Title: Arabidopsis thaliana Ycf3-interacting protein 1, chloroplastic (Y3IP1)

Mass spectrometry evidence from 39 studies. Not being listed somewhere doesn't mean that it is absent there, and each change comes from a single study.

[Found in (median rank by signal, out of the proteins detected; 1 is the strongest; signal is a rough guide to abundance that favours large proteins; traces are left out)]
  leaf — rank 1200 of 3200 (6 studies, 650 to 2400)
  rosette — rank 1500 of 4600 (2 studies, 1300 to 1800)
  leaf epidermis (Arabidopsis thaliana with Fusarium graminearum) — rank 1500 of 3600 (1 study)
  shoot — rank 1800 of 5200 (4 studies, 1100 to 2600)
  whole plant — rank 1800 of 4600 (5 studies, 1200 to 4200)
  seedling — rank 1900 of 4500 (14 studies, middle half 1500 to 2200)
  leaf epidermis — rank 2300 of 3700 (1 study)

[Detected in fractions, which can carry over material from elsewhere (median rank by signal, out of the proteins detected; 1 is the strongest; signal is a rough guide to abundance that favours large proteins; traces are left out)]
  chloroplasts — rank 280 of 3700 (1 study)
  leaf, chloroplasts — rank 180 of 1400 (1 study)
  shoot, thylakoids — rank 260 of 2600 (1 study)
  leaf, thylakoid membranes — rank 230 of 1100 (3 studies, 180 to 290)

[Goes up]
  pNHP1 line vs wild type — leaves of 28-day-old Arabidopsis thaliana plants — 4.1x (n=3)
  pNHP2 line vs wild type — leaves of 28-day-old Arabidopsis thaliana plants — 5x (n=3)
  72 h white light vs 0 h (etiolated) — whole seedlings of Arabidopsis thaliana Col-0 grown 3 days in the dark — 2.3x (n=3)
  96 h white light vs 0 h (etiolated) — whole seedlings of Arabidopsis thaliana Col-0 grown 3 days in the dark — 2.3x (n=3)
  nitrogen starvation vs control with nitrogen — Arabidopsis thaliana Col-0 plants — quantified only in nitrogen starvation (n=4)

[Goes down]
  imbibed (48 h) vs after-ripened seeds, monosomal fraction — seeds of Arabidopsis thaliana accession Cvi-0 — quantified only in Cvi AR mono (n=3)
  Cvi-0 vs Col-0, imbibed seeds, polysomal fraction — seeds of Arabidopsis thaliana accession Cvi-0 vs seeds of Arabidopsis thaliana accession Col-0 — 2.9x (n=3)
  gun1-101 clpc1 double mutant (20 days) vs wild type (11 days) — seedlings of Arabidopsis thaliana Col-0 — 1.7x (n=3)
  150 mM NaCl for 2 days vs untreated, in Col-0 — seedlings of Arabidopsis thaliana Col-0 — 2.3x (n=3)
  chs5 mutant vs Col-0 wild type, both mock-inoculated — axenic Arabidopsis thaliana seedlings grown in vitro for 24 days — 3x (n=3)
  var1-1 mutant vs wild type, under cold stress at 12 °C — whole Arabidopsis thaliana plants — 2.6x (n=3)
  nitrogen starvation vs control with nitrogen, in atg7 knockout — Arabidopsis thaliana plants — quantified only in atg7 control (n=4)

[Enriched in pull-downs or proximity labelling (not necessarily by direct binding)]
  SWP73A-YFP pull-down vs YFP-only control — anti-GFP pull-downs from three-week-old Arabidopsis thaliana plants — 2.2x (n=6)
  SWP73B-YFP pull-down vs YFP-only control — anti-GFP pull-downs from three-week-old Arabidopsis thaliana plants — 5.2x (n=6)